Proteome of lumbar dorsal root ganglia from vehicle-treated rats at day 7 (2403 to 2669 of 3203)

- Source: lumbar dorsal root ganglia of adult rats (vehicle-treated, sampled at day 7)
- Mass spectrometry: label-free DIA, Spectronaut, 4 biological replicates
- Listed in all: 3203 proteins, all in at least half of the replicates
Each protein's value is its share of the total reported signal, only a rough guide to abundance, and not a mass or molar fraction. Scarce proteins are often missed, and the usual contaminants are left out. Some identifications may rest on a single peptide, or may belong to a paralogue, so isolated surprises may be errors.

Epb41 (Erythrocyte membrane protein band 4.1): 54 ppm; Lztfl1 (Leucine zipper transcription factor-like protein 1): 54 ppm; Gpaa1 (Glycosylphosphatidylinositol anchor attachment 1): 54 ppm; Cdh19 (Cadherin 19): 54 ppm; Ephx1 (Epoxide hydrolase 1): 54 ppm; Cbfb (Core-binding factor subunit beta): 54 ppm; Fbln2 (Fibulin 2): 54 ppm; Kyat1 (Kynurenine--oxoglutarate transaminase 1): 54 ppm; Sf3b1 (Splicing factor 3b, subunit 1): 54 ppm; Chmp2a (Charged multivesicular body protein 2A): 54 ppm; Lgals3bp (Galectin-3-binding protein): 54 ppm; Clec3b (C-type lectin domain family 3, member B): 54 ppm; Naxd (ATP-dependent (S)-NAD(P)H-hydrate dehydratase): 54 ppm; Acin1 (Apoptotic chromatin condensation inducer 1): 54 ppm; Galc (Galactosylceramidase): 54 ppm; Txnl4a (Thioredoxin-like protein): 54 ppm; Cdh13 (Cadherin 13): 54 ppm; Umps (Uridine monophosphate synthetase): 54 ppm; Ttc37 (Tetratricopeptide repeat domain 37): 54 ppm; Bag5 (BAG family molecular chaperone regulator 5): 53 ppm; Coro2b (Coronin): 53 ppm; Eif3m (Eukaryotic translation initiation factor 3 subunit M): 53 ppm; Golga5 (Golgi autoantigen, golgin subfamily a, 5, isoform CRA_a): 53 ppm; Mettl7a (Methyltransferase like 7A, isoform CRA_b): 53 ppm; Atp13a1 (Cation-transporting ATPase): 53 ppm; Chtopl1 (Chromatin target of PRMT1-like 1): 53 ppm; AABR07026291.1 (Ac1288): 53 ppm; Nup93 (Nuclear pore complex protein Nup93): 53 ppm; Lamtor3 (Ragulator complex protein LAMTOR3): 53 ppm; Cpd (Carboxypeptidase D): 53 ppm.
Ano6 (Anoctamin): 53 ppm; Hint3 (Adenosine 5'-monophosphoramidase HINT3): 53 ppm; Lbr (Delta(14)-sterol reductase LBR): 53 ppm; Gcn1 (GCN1 activator of EIF2AK4): 53 ppm; Arrb2 (Beta-arrestin-2): 53 ppm; Acbd5 (Acyl-CoA-binding domain-containing protein 5): 53 ppm; Nbas (Neuroblastoma-amplified sequence): 53 ppm; Ube3a (Ubiquitin protein ligase E3A): 53 ppm; Dhrs7 (Dehydrogenase/reductase 7): 53 ppm; Mrps36 (Mitochondrial ribosomal protein S36): 53 ppm; Exoc5 (Exocyst complex component 5): 53 ppm; Fbxo3 (F-box only protein 3): 52 ppm; Isoc1 (Isochorismatase domain-containing protein 1): 52 ppm; Gdpd1 (Lysophospholipase D GDPD1): 52 ppm; Ubr4 (E3 ubiquitin-protein ligase UBR4): 52 ppm; Cyp20a1 (Cytochrome P450 20A1): 52 ppm; Arhgef10 (Rho guanine nucleotide exchange factor 10): 52 ppm; Gsta6 (Glutathione S-transferase A6): 52 ppm; Sigmar1 (Sigma non-opioid intracellular receptor 1): 52 ppm; Tmtc3 (Transmembrane and tetratricopeptide repeat containing 3 (Predicted), isoform CRA_a): 52 ppm; Vps4b (Vacuolar protein sorting 4 homolog B): 52 ppm; Itprid2 (ITPR-interacting domain-containing 2): 52 ppm; Trim36 (Tripartite motif-containing 36): 52 ppm; Nipsnap3b (Nipsnap homolog 3A (C. elegans)): 52 ppm; Sec63 (SEC63 homolog, protein translocation regulator): 52 ppm; Gmds (GDP-mannose 4, 6-dehydratase): 52 ppm; Tmem14c (RCG44002, isoform CRA_a): 52 ppm; Ubl4a (Ubiquitin-like protein 4A): 52 ppm; Lyn (Tyrosine-protein kinase Lyn): 52 ppm; Prkcb (Protein kinase C beta type): 52 ppm.
Usp7 (Ubiquitin carboxyl-terminal hydrolase 7): 52 ppm; Coq3 (Ubiquinone biosynthesis O-methyltransferase, mitochondrial): 52 ppm; Adprh (ADP-ribosylhydrolase ARH1): 51 ppm; Pin4 (Peptidyl-prolyl cis-trans isomerase): 51 ppm; Gga1 (Golgi-associated, gamma adaptin ear-containing, ARF-binding protein 1): 51 ppm; Sh3bgrl2 (SH3 domain-binding glutamic acid-rich-like protein): 51 ppm; Snap29 (SNAP-29 protein): 51 ppm; Epb42 (Erythrocyte membrane protein band 4.2): 51 ppm; LOC100912604 (Spermidine synthase): 51 ppm; Pym1 (PYM homolog 1, exon junction complex-associated factor): 51 ppm; Pdk3 (Pdk3 protein): 51 ppm; Cdc42bpb (Serine/threonine-protein kinase MRCK beta): 51 ppm; Nln (Neurolysin, mitochondrial): 51 ppm; Rock2 (Rho-associated protein kinase): 51 ppm; Rab35 (Ras-related protein Rab-35): 51 ppm; Lpcat4 (Lysophosphatidylcholine acyltransferase 4): 51 ppm; Zfp207 (RCG33491, isoform CRA_b): 51 ppm; Eif3h (Eukaryotic translation initiation factor 3 subunit H): 51 ppm; Ttll12 (Tubulin tyrosine ligase-like 12): 51 ppm; Serpind1 (Heparin cofactor 2): 51 ppm; Map2k2 (Dual specificity mitogen-activated protein kinase kinase 2): 51 ppm; Srp14 (RCG26543, isoform CRA_b): 51 ppm; Abr (ABR activator of RhoGEF and GTPase): 50 ppm; Sar1b (Small COPII coat GTPase SAR1B): 50 ppm; Camk1d (Calcium/calmodulin-dependent protein kinase ID): 50 ppm; Nub1 (Negative regulator of ubiquitin-like proteins 1): 50 ppm; Atp6v0c (V-type proton ATPase 16 kDa proteolipid subunit c): 50 ppm; Sdf4 (45 kDa calcium-binding protein): 50 ppm; Ctps2 (CTP synthase 2): 50 ppm; Arg2 (Arginase-2, mitochondrial): 50 ppm.
Cnpy3 (Canopy FGF-signaling regulator 3): 50 ppm; Golph3l (Golgi phosphoprotein 3-like): 50 ppm; Atp8a2 (Phospholipid-transporting ATPase): 50 ppm; Ipo4 (Importin 4): 50 ppm; Sun2 (Sad1 and UNC84 domain-containing 2): 50 ppm; Mblac2 (Metallo-beta-lactamase domain-containing 2): 50 ppm; Sec23b (Protein transport protein SEC23): 50 ppm; Brsk1 (Serine/threonine-protein kinase BRSK1): 50 ppm; Edc4 (Enhancer of mRNA-decapping protein 4): 50 ppm; Bcl2l13 (BCL2-like 13): 50 ppm; Fah (Fumarylacetoacetase): 50 ppm; Serpina6 (Corticosteroid-binding globulin): 50 ppm; Serpina10 (Protein Z-dependent protease inhibitor): 49 ppm; Rpap3 (RNA polymerase II-associated protein 3): 49 ppm; Acp2 (Lysosomal acid phosphatase): 49 ppm; Dnaja4 (DnaJ (Hsp40) homolog, subfamily A, member 4): 49 ppm; Arhgef7 (Rho guanine nucleotide exchange factor 7): 49 ppm; Aebp1 (Adipocyte enhancer-binding protein 1): 49 ppm; Ube3c (Ubiquitin protein ligase E3C): 49 ppm; Pccb (Propionyl coenzyme A carboxylase, beta polypeptide): 49 ppm; Ddx3 (DEAD (Asp-Glu-Ala-Asp) box polypeptide 3): 49 ppm; Washc2 (WASH complex subunit 2): 49 ppm; Sgcb (Beta-sarcoglycan): 49 ppm; Chd4 (Chromodomain helicase DNA-binding protein 4): 49 ppm; Tiprl (TIP41-like protein): 49 ppm; Eif2b2 (Translation initiation factor eIF-2B subunit beta): 49 ppm; RGD1563349 (Similar to RIKEN cDNA 9330182L06): 49 ppm; Xrcc6 (X-ray repair cross-complementing 6): 49 ppm; Ltbp4 (Latent-transforming growth factor beta-binding protein 4): 49 ppm; Tnpo1 (Transportin 1): 49 ppm.
Thbs4 (Thrombospondin-4): 49 ppm; Ube2j1 (Ubiquitin-conjugating enzyme E2, J1): 49 ppm; Fam45a (Family with sequence similarity 45, member A): 49 ppm; Rabep1 (Rab GTPase-binding effector protein 1): 49 ppm; Micu3 (Calcium uptake protein 3, mitochondrial): 48 ppm; Fnta (Farnesyltransferase, CAAX box, alpha): 48 ppm; Abhd11 (Abhydrolase domain-containing 11): 48 ppm; C2cd2l (C2CD2-like): 48 ppm; Cog2 (Component of oligomeric golgi complex 2): 48 ppm; Hbs1l (HBS1-like protein): 48 ppm; Nampt (Nicotinamide phosphoribosyltransferase): 48 ppm; Msmo1 (Methylsterol monooxygenase 1): 48 ppm; C7 (Complement C7): 48 ppm; LOC100362432 (Mitochondrial import inner membrane translocase subunit TIM23): 48 ppm; F1LXY6 (Uncharacterized protein): 48 ppm; Snx27 (Sorting nexin-27): 48 ppm; Crabp2 (Cellular retinoic acid-binding protein 2): 48 ppm; Ahcyl2 (Adenosylhomocysteinase): 48 ppm; Septin4 (Septin-4): 48 ppm; Pyroxd2 (Pyridine nucleotide-disulfide oxidoreductase domain-containing protein 2): 48 ppm; Prrc1 (Protein PRRC1): 47 ppm; Ppp1r9b (Neurabin-2): 47 ppm; Rab11fip5 (RAB11 family-interacting protein 5): 47 ppm; Fam234a (Protein FAM234A): 47 ppm; Otud6b (OTU domain-containing 6B): 47 ppm; Spock2 (SPARC/osteonectin, cwcv and kazal-like domains proteoglycan 2): 47 ppm; Nudt9 (ADP-ribose pyrophosphatase, mitochondrial): 47 ppm; Coro2a (Coronin): 47 ppm; Ppp4c (Serine/threonine-protein phosphatase 4 catalytic subunit): 47 ppm; Unc45a (Protein unc-45 homolog A): 47 ppm.
Uchl3 (Ubiquitin carboxyl-terminal hydrolase isozyme L3): 47 ppm; Acox3 (Peroxisomal acyl-coenzyme A oxidase 3): 47 ppm; Cul5 (Cullin-5): 47 ppm; Cfdp1 (Craniofacial development protein 1): 47 ppm; Nt5c3a (5'-nucleotidase): 47 ppm; Trappc4 (Trafficking protein particle complex subunit 4): 47 ppm; Vps53 (VPS53 subunit of GARP complex): 47 ppm; Man1a2 (alpha-1,2-Mannosidase): 47 ppm; Tsnax (Translin-associated protein X): 47 ppm; Prkcd (Protein kinase C delta type): 47 ppm; C1qb (Complement C1q subcomponent subunit B): 47 ppm; Gapvd1 (GTPase-activating protein and VPS9 domains 1): 47 ppm; Trim46 (Tripartite motif-containing protein 46): 47 ppm; Ide (Insulin-degrading enzyme): 47 ppm; Hectd3 (HECT domain E3 ubiquitin protein ligase 3): 47 ppm; Gbf1 (Golgi brefeldin A-resistant guanine nucleotide exchange factor 1): 47 ppm; Ubqln2 (Ubiquilin 2): 46 ppm; Ptgfrn (Prostaglandin F2 receptor negative regulator): 46 ppm; Usp19 (Ubiquitin carboxyl-terminal hydrolase 19): 46 ppm; Ptpre (Receptor-type tyrosine-protein phosphatase epsilon): 46 ppm; Odr4 (Odr-4 GPCR localization factor homolog): 46 ppm; Washc1 (WASH complex subunit 1): 46 ppm; Itga1 (Integrin alpha-1): 46 ppm; Nek9 (NIMA-related kinase 9): 46 ppm; Pofut1 (GDP-fucose protein O-fucosyltransferase 1): 46 ppm; Ctss (Cathepsin S): 46 ppm; Kng1 (Kininogen-1): 46 ppm; Pxn (Paxillin): 46 ppm; Adap1 (ArfGAP with dual PH domains 1): 46 ppm; Sorbs2 (Sorbin and SH3 domain-containing protein 2): 46 ppm.
Sardh (Sarcosine dehydrogenase, mitochondrial): 46 ppm; Dcps (m7GpppX diphosphatase): 46 ppm; Usp15 (Ubiquitin carboxyl-terminal hydrolase 15): 46 ppm; Smu1 (WD40 repeat-containing protein SMU1): 46 ppm; Xpo7 (Exportin 7): 46 ppm; Atp8a1 (Phospholipid-transporting ATPase): 46 ppm; Fsd1 (Fibronectin type 3 and SPRY domain-containing protein): 46 ppm; Rmdn1 (Regulator of microtubule dynamics protein 1): 46 ppm; Nfs1 (Cysteine desulfurase): 46 ppm; Dnajc7 (DnaJ heat shock protein family (Hsp40) member C7): 45 ppm; Asns (Asparagine synthetase [glutamine-hydrolyzing]): 45 ppm; Camk2a (Calcium/calmodulin-dependent protein kinase type II subunit alpha): 45 ppm; Farp2 (FERM, ARH/RhoGEF and pleckstrin domain protein 2): 45 ppm; Emilin1 (Elastin microfibril interfacer 1): 45 ppm; Tcof1 (Treacle ribosome biogenesis factor 1): 45 ppm; Larp7 (La-related protein 7): 45 ppm; Chmp6 (Charged multivesicular body protein 6): 45 ppm; Spag9 (Sperm-associated antigen 9): 45 ppm; Osgep (tRNA N6-adenosine threonylcarbamoyltransferase): 45 ppm; LOC100911365 (Parkinson disease 7 domain containing 1 (Predicted), isoform CRA_a): 45 ppm; Stat5b (Signal transducer and activator of transcription): 45 ppm; Vps51 (VPS51 GARP complex subunit): 45 ppm; Sort1 (Sortilin): 45 ppm; Vps25 (Vacuolar protein-sorting-associated protein 25): 45 ppm; Cntnap1 (Contactin-associated protein 1): 45 ppm; Mrc2 (C-type mannose receptor 2): 45 ppm; Itgb8 (Integrin beta): 45 ppm; Ptbp3 (Polypyrimidine tract-binding protein 3): 45 ppm; Arfgef3 (ARFGEF family member 3): 45 ppm; Atl3 (Atlastin-3): 45 ppm.
Fgl2 (Fibrinogen-like 2): 45 ppm; C4b (Complement C4B (Chido blood group)): 45 ppm; Golga2 (Golgin subfamily A member 2): 44 ppm; Mmut (Methylmalonyl-CoA mutase): 44 ppm; Ciapin1 (Anamorsin): 44 ppm; Alad (Delta-aminolevulinic acid dehydratase): 44 ppm; Extl2 (Exostosin-like glycosyltransferase 2): 44 ppm; Aldh16a1 (Aldehyde dehydrogenase family 16 member A1): 44 ppm; Aldh5a1 (Succinate-semialdehyde dehydrogenase, mitochondrial): 44 ppm; Cbx5 (Cbx5 protein): 44 ppm; C8a (Complement C8 alpha chain): 44 ppm; Itm2c (Integral membrane protein 2C): 44 ppm; Map3k20 (Mitogen-activated protein kinase kinase kinase 20): 44 ppm; Dnajb1 (DnaJ (Hsp40) homolog, subfamily B, member 1 (Predicted), isoform CRA_b): 44 ppm; Fryl (FRY-like transcription coactivator): 44 ppm; Rragc (Ras-related GTP-binding C): 44 ppm; Ncald (Neurocalcin-delta): 44 ppm; Creld2 (Protein disulfide isomerase Creld2): 44 ppm; Cbl (Cbl proto-oncogene): 44 ppm; Htt (Huntingtin): 44 ppm; Gdap1l1 (Ganglioside-induced differentiation-associated protein 1-like 1): 44 ppm; Elp3 (Elongator complex protein 3): 44 ppm; Ablim1 (Actin-binding LIM protein 1): 43 ppm; Dera (Deoxyribose-phosphate aldolase): 43 ppm; Cul2 (Cullin 2): 43 ppm; Cog7 (Conserved oligomeric Golgi complex subunit 7): 43 ppm; Fmo1 (Flavin-containing monooxygenase 1): 43 ppm; Ccdc22 (Coiled-coil domain-containing protein 22): 43 ppm; Myl11 (Myosin regulatory light chain 11): 43 ppm; Clcn6 (Chloride channel protein): 43 ppm.
Exoc7 (Exocyst complex component 7): 43 ppm; Aspscr1 (ASPSCR1 tether for SLC2A4, UBX domain-containing): 43 ppm; Rab9a (Ras-related protein Rab-9A): 43 ppm; Pdpr (Pyruvate dehydrogenase phosphatase regulatory subunit): 43 ppm; Stbd1 (Starch-binding domain-containing protein 1): 43 ppm; Hspbp1 (Hsp70-binding protein 1): 43 ppm; Nudcd3 (NudC domain-containing 3): 43 ppm; Pcyt1a (Choline-phosphate cytidylyltransferase A): 43 ppm; Ndufab1 (Acyl carrier protein): 43 ppm; Psmb8 (Proteasome subunit beta type-8): 43 ppm; A2m (Alpha-2-macroglobulin): 43 ppm; Nckipsd (NCK-interacting protein with SH3 domain): 43 ppm; Ubap2 (Ubiquitin-associated protein 2): 43 ppm; Nufip2 (Nuclear FMR1-interacting protein 2): 42 ppm; Mfn2 (Mitofusin-2): 42 ppm; Abcf3 (ATP-binding cassette sub-family F member 3): 42 ppm; Pi4k2a (Phosphatidylinositol 4-kinase type 2-alpha): 42 ppm; Stau2 (Double-stranded RNA-binding protein Staufen homolog 2): 42 ppm; Timm13 (Mitochondrial import inner membrane translocase subunit Tim13): 42 ppm; Pdcd4 (Programmed cell death protein 4): 42 ppm; F9 (Coagulation factor IX): 42 ppm; Abhd6 (Monoacylglycerol lipase ABHD6): 42 ppm; Tppp (Tubulin polymerization-promoting protein): 42 ppm; Sec24a (SEC24 homolog A, COPII coat complex component): 42 ppm; Arhgap44 (Rho GTPase-activating protein 44): 42 ppm; Rbm3 (RNA binding motif protein 3, isoform CRA_a): 42 ppm; Arfip1 (Arfaptin-1): 42 ppm.